Title: PAPOLG (Poly(A) polymerase gamma), Homo sapiens [Q9BWT3]

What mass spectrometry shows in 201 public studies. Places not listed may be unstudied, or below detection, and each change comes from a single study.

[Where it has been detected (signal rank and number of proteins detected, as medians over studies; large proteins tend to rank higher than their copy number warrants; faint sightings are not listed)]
• skeletal muscle fibers  #1200 of 3200 (1 study)
• D283 Med cells  #2400 of 9600 (1 study)
• iPSC-derived midbrain progenitor cells  #2200 of 6700 (1 study)
• BE(2)-C cells  #2600 of 7400 (1 study)
• KBM-7 cells  #2800 of 7500 (1 study)
• U937 cells  #2800 of 7300 (1 study)
• heart left ventricle  #1800 of 2800 (2 studies, 1500 to 2000)
• KYSE-270 cells  #3200 of 8300 (1 study)
• KM12L4a cells  #2700 of 5600 (1 study)
• embryoid bodies  #3200 of 7200 (1 study)
• Flp-In T-REx 293 cells  #3600 of 8300 (1 study)
• MDA-MB-468 cells  #4100 of 11000 (1 study)
• HFFF-TERT fibroblasts (Homo sapiens with Human betaherpesvirus 5)  #3200 of 6200 (1 study)
• K029A cells  #3300 of 6600 (1 study)
• KM12 cells  #3300 of 6700 (1 study)
• RC-K8 cells  #3800 of 7800 (1 study)
• hESC-derived organoids  #3700 of 7200 (1 study)
• SNU-C5 cells (Homo sapiens with Escherichia coli)  #4200 of 9100 (1 study)
• trophectoderm-like cells  #4100 of 8600 (1 study)
• Kasumi-1 cells  #3000 of 4500 (1 study)
• JJN-3 cells  #4100 of 8400 (1 study)
• embryonic stem cells  #4000 of 8100 (4 studies, 3300 to 5100)
• NCI-H2030 cells  #4000 of 7900 (1 study)
• HEK293T cells  #4000 of 7700 (12 studies, middle half 3700 to 4200)
• SNU-C5 cells  #4000 of 8000 (1 study)
• 1321N1 cells  #4700 of 11000 (1 study)
• foreskin fibroblasts  #4300 of 9000 (1 study)
• PSN1 cells  #4300 of 8900 (1 study)
• induced pluripotent stem cells  #4000 of 7800 (10 studies, middle half 3300 to 4900)
• LS180 cells  #4800 of 11000 (1 study)
• MOLT-4 cells  #3300 of 5000 (1 study)
• HAP1 cells  #4000 of 7400 (6 studies, 3100 to 6400)
• LPS141 cells  #4200 of 8200 (1 study)
• Flp-In 293 cells  #4100 of 7700 (1 study)
• NCI-H929 cells  #4300 of 8500 (1 study)
• HCT116 cells  #4200 of 8100 (6 studies, 3900 to 5800)
• A375 cells  #4400 of 8500 (2 studies, 4000 to 4800)
• SK-MEL-147 cells  #4300 of 8000 (1 study)
• SW480 cells  #4600 of 8500 (3 studies, 2000 to 5700)
• Jurkat cells  #4300 of 7500 (8 studies, middle half 3700 to 5000)
• DLD-1 cells  #4800 of 9300 (2 studies, 4300 to 5400)
• LM2 cells  #4200 of 7100 (1 study)
• T-ALL cells  #4400 of 7500 (1 study)
• THP-1 cells  #4100 of 6400 (1 study)
• NALM-6 cells  #4600 of 8100 (1 study)
• mesangial cells  #4200 of 6800 (1 study)
• Merkel cell carcinoma xenograft tumor (Homo sapiens with Mus musculus)  #5300 of 11000 (1 study)
• stem cell-derived cerebral organoids  #3800 of 5600 (1 study)
• HaCaT cells (Homo sapiens with Human alphaherpesvirus 1)  #3900 of 5800 (1 study)
• cancer cell lines  #4300 of 6900 (2 studies, 3800 to 4800)
• GP2d cells  #4000 of 6200 (1 study)
• OCI-Ly1 cells  #4600 of 7900 (1 study)
• K562 cells  #4600 of 7700 (7 studies, 3900 to 5900)
• induced neurons  #4600 of 7800 (2 studies, 3300 to 5900)
• SH-SY5Y cells  #5000 of 9400 (5 studies, 3000 to 6200)
• HEK293 cells  #4400 of 7200 (15 studies, middle half 4000 to 5100)
• A431 cells  #4700 of 7900 (1 study)
• lymphoma cell lines  #5000 of 9100 (1 study)
• HEK293 Flp-In cells  #4800 of 8400 (1 study)
• 293T cells (Homo sapiens with Severe acute respiratory syndrome coronavirus 2)  #4600 of 7600 (1 study)
• MCF7 cells  #4700 of 7900 (6 studies, 1500 to 5400)
• medulloblastoma  #4500 of 7200 (1 study)
• A549 cells  #4700 of 8000 (4 studies, 3800 to 6000)
• SK-MEL-2 cells  #4800 of 8000 (1 study)
• 293T cells  #4600 of 7600 (1 study)
• SU.86.86 cells  #4700 of 7900 (1 study)
• NCI-H1975 cells  #4800 of 7900 (1 study)
• cultured breast cell line  #4500 of 6900 (1 study)
• Huh7 cells (Homo sapiens with Severe acute respiratory syndrome coronavirus 2)  #4700 of 7600 (1 study)
• HT-1080 cells  #5000 of 8500 (2 studies, 4800 to 5200)
• cultured cancer cells  #4900 of 8300 (1 study)
• Calu-3 cells (Homo sapiens with Severe acute respiratory syndrome coronavirus 2)  #4700 of 7400 (1 study)
• A549-ACE2 cells  #4400 of 6300 (1 study)
• A549-ACE2 cells (Homo sapiens with Severe acute respiratory syndrome coronavirus 2)  #4400 of 6300 (1 study)
• SEM cells  #5000 of 8100 (1 study)
• iPSC-derived cardiomyocytes  #5800 of 11000 (1 study)
• NCI-H1568 cells  #4700 of 7200 (1 study)
• U2OS cells  #4800 of 7600 (7 studies, 2000 to 5400)
• Mast97 cells  #5200 of 8700 (1 study)
• N/TERT-1 keratinocytes  #4600 of 6900 (1 study)
• RKO cells  #4800 of 7300 (3 studies, 3000 to 5000)
• SW620 cells  #4600 of 6500 (1 study)
• MAST109 cells  #5300 of 8700 (1 study)
• BLM cells  #5000 of 7700 (1 study)
• TEX cells  #4700 of 6800 (1 study)
• SK-MEL-28 cells  #5900 of 11000 (1 study)
• HMC3 cells  #5200 of 8200 (1 study)
• iPSC-derived retinal pigment epithelium  #5000 of 7600 (1 study)
• HaCaT cells  #5300 of 8400 (3 studies, 3800 to 6600)
• Huh7 cells  #5400 of 8700 (4 studies, 4700 to 6300)
• HMy2.C1R cells  #5100 of 7700 (1 study)
• HT-29 cells  #5300 of 8300 (2 studies, 4000 to 6600)
• BT-20 cells  #5300 of 8100 (1 study)
• MM.1S cells  #4900 of 7000 (3 studies, 4700 to 5300)
• MDA-MB-231 cells  #5700 of 9300 (4 studies, 4800 to 6300)
• PC-3 cells  #5600 of 9000 (1 study)
• HepG2 cells  #5400 of 8400 (4 studies, 4100 to 6300)
• urothelial cells  #5200 of 7500 (1 study)
• MEL202 R625G-DEG cells  #5400 of 7900 (1 study)
• KCNR cells  #5700 of 8700 (1 study)
• A549 cells (Homo sapiens with Influenza A virus)  #5900 of 8800 (2 studies, 5600 to 6100)
• T-REx-293 cells  #5900 of 8900 (1 study)
• prostate cancer cells  #6700 of 9600 (1 study)

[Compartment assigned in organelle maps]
• nucleus  U2OS cells, NCI-H1568 cells, NCI-H1975 cells, NCI-H2009 cells, NCI-H727 cells, HEK293 cells
• nucleosol  HCC827 cells, MCF7 cells, NCI-H322 cells

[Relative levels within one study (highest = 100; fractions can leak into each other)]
• HCC1599 cells 100, HCC2157 cells 70, MDA-MB-468 cells 58, MDA-MB-453 cells 55, down to HCC1937 cells 47
• induced pluripotent stem cells 100, embryoid bodies 85, foreskin fibroblasts 29
• induced pluripotent stem cells 100, RKO cells 78, HT-29 cells 51
• embryonic stem cells 100, embryoid bodies 71, foreskin fibroblasts 45
• KYSE-270 cells 100, SU.86.86 cells 35, COR-L24 cells 19, TT cells 4
• induced pluripotent stem cells 100, iPSC-derived endothelial cells 21, HUVEC 17
• HEK293T cells 100, U2OS cells 77, HCT116 cells 73, RPE1 cells 49
• Jurkat cells 100, NCI-H2030 cells 93, LPS141 cells 86, SK-MEL-147 cells 74, down to BLM cells 49
• fractions of neural stem cells: nucleus 100, whole 50, cytosol 47

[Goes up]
• EBV infection (2 days) vs uninfected, in primary B cells isolated from human peripheral blood and cultured: 1.9-fold (n=3)
• indisulam (24 h) vs DMSO, in human HCT116 cells: 1.5-fold (n=6)
• HBO1 overexpression vs empty vector, in human HEK293T cells: quantified only in HBO1 overexpression (n=3)
• CD44 siRNA knockdown vs control, in human Hs578T breast cancer cells: 1.3-fold (n=3)
• iPSC 201B7 vs parental dermal fibroblasts, in human induced pluripotent stem cells 201B7 vs human dermal fibroblasts HDF1388 in culture: 4.8-fold (n=3)
• stimulation (anti-CD3/CD28, IL-12, IL-18, 18 h) vs IL-2 only, in IL-2 expanded human MAIT cells isolated from blood and cultured: 1.6-fold (n=4)
• co-culture with neural progenitor cells vs spheroids alone, in human MCF-7 breast cancer cells FACS-sorted from 3D spheroids: 1.4-fold (n=4)
• PRLX-93936 (500 nM, 10 h) vs DMSO, in human PANC-1 pancreatic cancer cells: 1.6-fold (n=3)
• 12 h after enzymatic dissociation vs undissociated monolayer, in human induced pluripotent stem cell-derived retinal pigment epithelium monolayers: 1.4-fold (n=3)
• VZV infection (48 h) vs uninfected, in human SK-N-BE2 neuroblastoma cells: 1.7-fold (n=12)

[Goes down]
• gemcitabine (20 nM, 24 h) vs untreated, in human A375 melanoma cells: 1.7-fold (n=3)
• adrenocortical tumour vs normal adrenal tissue, in adrenal gland tissue from children: 1.8-fold (n=32)
• GC7 vs untreated, in human DU145 prostate cancer cells: 1.6-fold (n=3)
• BI03058451 (1 µM, 24 h) vs DMSO, in human HEK293 cells: 1.3-fold (n=3)
• cycloheximide (100 µg/ml, 24 h) vs DMSO, in human HEK293 cells: 1.3-fold (n=3)
• chronic heat stress 39 °C for 1 day vs 37 °C, Hsp90α knockout, in human HEK293T cells: 1.7-fold (n=3)
• 14 days on 3D PDMS scaffolds vs day 0, in CD34-positive hematopoietic stem cells from mobilized peripheral blood of healthy donors, expanded in vitro: 1.6-fold (n=4)
• acetaminophen vs DMSO vehicle, in human HepG2 hepatoma cells: 1.8-fold (n=3)
• replicative senescent vs proliferative, in NP-40-insoluble fraction of human IMR90 lung fibroblasts: 1.6-fold (n=4)
• replicative senescent vs proliferative, both ATP-supplemented, in NP-40-insoluble fraction of human IMR90 lung fibroblasts: 1.6-fold (n=4)
• Inflachromene (5 days) vs untreated, in proliferative early-passage human IMR90 lung fibroblasts: 1.6-fold (n=3)
• serum starvation (0.01% FBS, 1 day) vs complete medium, in proliferative early-passage human IMR90 lung fibroblasts: 1.6-fold (n=3)
• replicative senescence vs proliferative cells, in human IMR90 lung fibroblasts: 1.7-fold (n=4)
• induced hepatocytes vs iPSCs, both control, in induced hepatocytes differentiated from human iPSCs in culture vs human induced pluripotent stem cells: quantified only in iPSC control (n=5)
• day 2 vs day 0 of neuronal differentiation, in H9 human embryonic stem cells differentiating into induced neurons by NGN2 induction: 1.4-fold (n=2)
• day 4 vs day 0 of neuronal differentiation, in H9 human embryonic stem cells differentiating into induced neurons by NGN2 induction: 1.8-fold (n=2)
• day 6 vs day 0 of neuronal differentiation, in H9 human embryonic stem cells differentiating into induced neurons by NGN2 induction: 1.9-fold (n=2)
• day 8 vs day 0 of neuronal differentiation, in H9 human embryonic stem cells differentiating into induced neurons by NGN2 induction: 2.2-fold (n=2); this study has 2 more such comparisons
• day 7 of neuronal induction vs undifferentiated iPSCs, in human iPSC-derived cells carrying doxycycline-inducible NGN2, cultured feeder-free: 2.5-fold (n=3)
• day 14 of neuronal induction vs undifferentiated iPSCs, in human iPSC-derived cells carrying doxycycline-inducible NGN2, cultured feeder-free: 2.3-fold (n=3)
• day 60 vs day 5 of maturation, cTnC D65A mutant, in human iPSC-derived cardiomyocytes: quantified only in D65A day 5 (n=3)
• iPSC-derived endothelial cells (day 21) vs undifferentiated iPSCs, in human iPSC-derived endothelial cells vs human induced pluripotent stem cells: 4.4-fold (n=3)
• day 17 of differentiation vs day 0, in human induced pluripotent stem cells differentiated into keratinocytes in culture: 2.6-fold (n=5)
• day 7 of neuronal differentiation vs undifferentiated iPSCs, in human KOLF2.1J iPSCs differentiated into neurons in culture: 2.1-fold (n=5)
• day 10 of neuronal differentiation vs undifferentiated iPSCs, in human KOLF2.1J iPSCs differentiated into neurons in culture: 2.3-fold (n=5)
• day 14 of neuronal differentiation vs undifferentiated iPSCs, in human KOLF2.1J iPSCs differentiated into neurons in culture: 2.7-fold (n=5)
• day 21 of neuronal differentiation vs undifferentiated iPSCs, in human KOLF2.1J iPSCs differentiated into neurons in culture: 3.3-fold (n=5)
• day 28 of neuronal differentiation vs undifferentiated iPSCs, in human KOLF2.1J iPSCs differentiated into neurons in culture: 3.4-fold (n=5)
• day 3 vs day 0 of doxycycline-induced NGN3 differentiation, in human NGN3-inducible iPSC-derived neurons (NGN3m line) differentiated in culture: 1.7-fold (n=3)
• day 5 vs day 0 of doxycycline-induced NGN3 differentiation, in human NGN3-inducible iPSC-derived neurons (NGN3m line) differentiated in culture: quantified only in Day 0 (n=3)
• day 5 vs day 3 of doxycycline-induced NGN3 differentiation, in human NGN3-inducible iPSC-derived neurons (NGN3m line) differentiated in culture: quantified only in Day 3 (n=3)
• day 11 of differentiation vs day 0 iPSCs, in human Ff-I01 iPSCs differentiated into hepatocyte-like cells in 2D culture: 1.9-fold (n=3)
• day 13 of differentiation vs day 0 iPSCs, in human Ff-I01 iPSCs differentiated into hepatocyte-like cells in 2D culture: 3.3-fold (n=3)
• day 17 of differentiation vs day 0 iPSCs, in human Ff-I01 iPSCs differentiated into hepatocyte-like cells in 2D culture: 4.5-fold (n=2)
• day 21 of differentiation vs day 0 iPSCs, in human Ff-I01 iPSCs differentiated into hepatocyte-like cells in 2D culture: 6.1-fold (n=3)
• heat shock (1 h recovery) vs mock shock, in NP-40-soluble proteins of human K562 cells: 2.7-fold (n=3)
• differentiation day 3 (72 h) vs proliferating myoblasts (day -1), in immortalized human KM155C25 skeletal muscle satellite cells: 1.3-fold (n=3)
• differentiation day 4 (96 h) vs proliferating myoblasts (day -1), in immortalized human KM155C25 skeletal muscle satellite cells: 1.5-fold (n=3)
• cisplatin-resistant vs cisplatin-sensitive, in human MDA-MB-231 triple-negative breast cancer cells: 1.8-fold (n=3)
• palbociclib (7 days) vs DMSO, in serum-containing medium, in human MDA-MB-231 breast cancer cells: 2.5-fold (n=2)
• palbociclib (7 days) vs DMSO, serum-free medium for the last 24 h, in human MDA-MB-231 breast cancer cells: 2.1-fold (n=3)
• PROTAC 5a1 plus PROTAC 43 (100 nM each, 5 h) vs DMSO, in human MV4-11 leukemia cells: 1.8-fold (n=4)
• 5 uM brequinar (24 h) vs DMSO, in human PaTu-8988T pancreatic cancer cells: 1.3-fold (n=3)
• compound T (48 h) vs DMSO, in human PC3 cells: 2.7-fold (n=3)
• day 3 vs day 0 of neuronal induction, 2D culture, in human ReNcell neural stem cells differentiated into neurons: 1.4-fold (n=2)
• day 8 vs day 0 of neuronal induction, 2D culture, in human ReNcell neural stem cells differentiated into neurons: 1.7-fold (n=2)
• day 18 vs day 0 of neuronal induction, 2D culture, in human ReNcell neural stem cells differentiated into neurons: 1.9-fold (n=2)
• differentiated vs undifferentiated, wild type, in human SH-SY5Y neuroblastoma cells: 1.8-fold (n=3)
• FT671 vs DMSO, undifferentiated, in human SH-SY5Y neuroblastoma cells: 2-fold (n=3)
• differentiation for 10 days vs undifferentiated, wild type, in human SH-SY5Y neuroblastoma cells: 1.8-fold (n=3)
• chronic vs acute stimulation at day 8, in in vitro stimulated primary human T cells: 5.5-fold (n=3)
• MVA infection (4 h) vs mock-infected (4 h), in PMA-differentiated human THP-1 macrophages: 1.4-fold (n=2)
• MVA infection (12 h) vs mock-infected (12 h), in PMA-differentiated human THP-1 macrophages: 1.6-fold (n=2)
• MVA infection with cytosine arabinoside (12 h) vs mock-infected (12 h), in PMA-differentiated human THP-1 macrophages: 1.7-fold (n=2)
• 2% DMSO vs N2B27 medium without DMSO, in human naive pluripotent stem cells differentiated in 2D culture toward trophectoderm: 1.7-fold

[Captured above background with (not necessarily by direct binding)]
• anti-FLAG (FLAG-TCF7L1) pull-down vs IgG control, in chromatin immunoprecipitates from doxycycline-induced human H9-TCF7L1 embryonic stem cells: quantified only in FLAG-TCF7L1 (n=3)
• XO44 probe vs no probe, in XO44 kinase-probe pull-downs from human HEK293T cells: quantified only in probe only (n=2)
• Pt1 RNA bait pull-down vs scrambled RNA bait pull-down, in RNA bait pull-downs on oligo(dT) beads from human HEK293T cell lysate: 14-fold (n=3)
• TurboID-PML wild type vs TurboID alone, in streptavidin pull-downs from human U2OS cell lines stably expressing TurboID constructs: 21-fold (n=3)
• TurboID-PML 3MAS mutant vs TurboID alone, in streptavidin pull-downs from human U2OS cell lines stably expressing TurboID constructs: 19-fold (n=3)
• TurboID-PML wild type vs TurboID alone, both with arsenic trioxide, in streptavidin pull-downs from human U2OS cell lines stably expressing TurboID constructs: quantified only in PML WT ATO (n=3)

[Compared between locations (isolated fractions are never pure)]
• fibroblasts vs iPSCs, in Homo sapiens: 3.4-fold lower (n=3)
• foreskin fibroblasts vs H9 embryonic stem cells, in Homo sapiens: 1.4-fold lower (n=3)
• foreskin fibroblasts vs HS980 embryonic stem cells, in Homo sapiens: 2.2-fold lower (n=3)
• nuclear fraction vs cytoplasmic fraction, in Homo sapiens HEK293F cells: 4.7-fold higher (n=4)
• HT-29 cells vs iPSCs, in Homo sapiens: 2-fold lower (n=3)
• HUVECs vs iPSCs, in Homo sapiens: 5.8-fold lower (n=3)
• nucleus vs whole cell input, in human neural stem cells: 1.8-fold higher (n=4)
• nucleus vs cytosol, in human neural stem cells: 1.9-fold higher (n=4)

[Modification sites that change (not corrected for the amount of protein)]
• S23 phosphorylation (Q9BWT3): 10% serum (10 min) vs untreated, in human DLD-1 cells: 2.3-fold higher (n=4)
• S508 phosphorylation (Q9BWT3): glucagon vs vehicle, in human hepatocellular carcinoma cells, phosphopeptide-enriched: 9.5-fold higher (n=4)
• S508 phosphorylation (Q9BWT3): monkeypox virus infection (24 h) vs mock, in human foreskin fibroblast HFF-1 cells: quantified only in MPXV 24 h (n=5)
• S508 phosphorylation (Q9BWT3): 10% serum (10 min) vs untreated, in human MIA PaCa-2 cells: 8.2-fold higher (n=4)
• S508 phosphorylation (Q9BWT3): cisplatin for 24 h vs untreated, V5 control cells, in human OVCAR5 ovarian cancer cells: 2.5-fold lower (n=4)
• S508 phosphorylation (Q9BWT3): cisplatin for 24 h vs untreated, V5-CT45 cells, in human OVCAR5 ovarian cancer cells: 2.5-fold lower (n=4)
• S508 phosphorylation (Q9BWT3): USP7 inhibitor (2 h) vs untreated, in human retinal pigment epithelial cells: 1.4-fold higher (n=3)
• S508 phosphorylation (Q9BWT3): additional 10% serum (10 min) vs untreated, in human SU-DHL-4 cells: 3.8-fold higher (n=4)
• S508 phosphorylation (Q9BWT3): LB-100 (4 µM, 12 h) vs untreated, in human SW-480 colorectal adenocarcinoma cells: 1.6-fold higher (n=4)
• S525 phosphorylation (Q9BWT3): HBSS starvation (1 h) vs fed DMEM, in human A549 cells: 2.7-fold higher (n=6)
• S525 phosphorylation (Q9BWT3): 30 min anti-IgM stimulation vs unstimulated, both with DMSO solvent, in human BL-2 Burkitt lymphoma cells: 1.5-fold higher (n=2)
• S525 phosphorylation (Q9BWT3): 10% serum (10 min) vs untreated, in human BT-474 cells: 7.8-fold higher (n=4)
• S525 phosphorylation (Q9BWT3): 10% serum (10 min) vs untreated, in human cardiac myocytes (HCM) in culture: 4.1-fold higher (n=4)
• S525 phosphorylation (Q9BWT3): 10% serum (10 min) vs untreated, in human DLD-1 cells: 7.5-fold higher (n=4)
• S525 phosphorylation (Q9BWT3): 10% serum (10 min) vs untreated, in human HaCaT cells: 15-fold higher (n=4)
• S525 phosphorylation (Q9BWT3): glucagon vs vehicle, in human hepatocellular carcinoma cells, phosphopeptide-enriched: quantified only in glucagon (n=4)
• S525 phosphorylation (Q9BWT3): 10% serum (10 min) vs untreated, in human MIA PaCa-2 cells: 2.5-fold higher (n=4)
• S525 phosphorylation (Q9BWT3): 10% serum (10 min) vs untreated, in human ML-1 cells: 2.7-fold higher (n=4)
• S525 phosphorylation (Q9BWT3): vvDD-IL2 vaccinia virus infection vs mock, in human PANC-1 pancreatic carcinoma cells: 1.4-fold higher (n=4)
• S525 phosphorylation (Q9BWT3): additional 10% serum (10 min) vs untreated, in human SU-DHL-4 cells: 3.1-fold higher (n=4)
• S525 phosphorylation (Q9BWT3): LB-100 (4 µM, 12 h) vs untreated, in human SW-480 colorectal adenocarcinoma cells: 2-fold higher (n=4)
• S552 phosphorylation (Q9BWT3): activation for 6 h vs unstimulated, in human Jurkat T cells: 1.5-fold lower (n=3)
• S552 phosphorylation (Q9BWT3): 1 day vs 0 min of differentiation, in human pluripotent stem cells differentiating into cerebral organoids: 1.3-fold higher (n=4)
• S648 phosphorylation (Q9BWT3): MRTX1257 (24 h) vs DMSO, in human NCI-H358 lung cancer cells: 1.4-fold higher (n=4)
• S648 phosphorylation (Q9BWT3): MRTX1257 (72 h) vs DMSO, in human NCI-H358 lung cancer cells: 1.5-fold lower (n=4)
• S650 phosphorylation (Q9BWT3): USP7 inhibitor (4 h) vs untreated, in human retinal pigment epithelial cells: 1.3-fold higher (n=2)
• S684 phosphorylation (Q9BWT3): 30 min anti-IgM stimulation vs unstimulated, both with DMSO solvent, in human BL-2 Burkitt lymphoma cells: 1.6-fold higher (n=2)
• S684 phosphorylation (Q9BWT3): 10% serum (10 min) vs untreated, in human BT-474 cells: 6.9-fold higher (n=4)
• S684 phosphorylation (Q9BWT3): 10% serum (10 min) vs untreated, in human cardiac myocytes (HCM) in culture: 20-fold higher (n=4)
• S684 phosphorylation (Q9BWT3): 10% serum (10 min) vs untreated, in human DLD-1 cells: 6-fold higher (n=4)
• S684 phosphorylation (Q9BWT3): 10% serum (10 min) vs untreated, in human HaCaT cells: 8.4-fold higher (n=4)
• S684 phosphorylation (Q9BWT3): 10% serum (10 min) vs untreated, in human MIA PaCa-2 cells: 2.3-fold higher (n=4)
• S684 phosphorylation (Q9BWT3): 10% serum (10 min) vs untreated, in human ML-1 cells: 2-fold higher (n=4)
• S684 phosphorylation (Q9BWT3): cisplatin for 24 h vs untreated, V5-CT45 cells, in human OVCAR5 ovarian cancer cells: quantified only in CT45 untreated (n=4)
• S684 phosphorylation (Q9BWT3): vvDD-IL2 vaccinia virus infection vs mock, in human PANC-1 pancreatic carcinoma cells: 1.4-fold higher (n=4)
• S684 phosphorylation (Q9BWT3): okadaic acid vs untreated, in human retinal pigment epithelial cells: 1.8-fold higher (n=3)
• S684 phosphorylation (Q9BWT3): additional 10% serum (10 min) vs untreated, in human SU-DHL-4 cells: 3.6-fold higher (n=4)
• S708 phosphorylation (Q9BWT3): okadaic acid vs untreated, in human retinal pigment epithelial cells: 1.4-fold higher (n=3)
• S708 phosphorylation (Q9BWT3): LB-100 (4 µM, 12 h) vs untreated, in human SW-480 colorectal adenocarcinoma cells: 2.4-fold higher (n=4)
• S708 phosphorylation (Q9BWT3): trametinib (1 µM, 2 h) vs DMSO, in human WM239a melanoma cells stably expressing BRAF V600E: 20-fold lower (n=4)
• S715 phosphorylation (Q9BWT3): 30 min anti-IgM stimulation vs unstimulated, both with DMSO solvent, in human BL-2 Burkitt lymphoma cells: 1.3-fold lower (n=2)
• T597 phosphorylation (Q9BWT3): DYRK1B-SFB overexpression (doxycycline, 36 h) vs DYRK1B control line, in human RPE1 epithelial cells: 1.7-fold higher (n=2)
• T654 phosphorylation (Q9BWT3): cisplatin for 24 h vs untreated, V5 control cells, in human OVCAR5 ovarian cancer cells: quantified only in V5 cisplatin 24h (n=4)
• T654 phosphorylation (Q9BWT3): cisplatin for 24 h vs untreated, V5-CT45 cells, in human OVCAR5 ovarian cancer cells: quantified only in CT45 cisplatin 24h (n=4)